**Canis lupus IPO7, Importin 7**

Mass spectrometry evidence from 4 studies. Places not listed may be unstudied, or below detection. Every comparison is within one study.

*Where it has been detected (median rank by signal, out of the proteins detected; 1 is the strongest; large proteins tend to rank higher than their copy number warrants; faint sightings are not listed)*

endothelial colony-forming cells; #1300 of 7200 (1 study)
MDCK cells (Canis lupus familiaris with Influenza A virus); #670 of 1300 (1 study)
SI-6 cells (Canis lupus familiaris with Influenza A virus); #740 of 1300 (1 study)
mammary tumor; #1000 of 2000 (1 study)

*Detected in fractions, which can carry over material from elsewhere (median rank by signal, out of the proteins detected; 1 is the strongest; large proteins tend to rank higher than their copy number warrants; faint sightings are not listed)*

dog uterine stromal cells, extracellular vesicles; #630 of 2200 (1 study)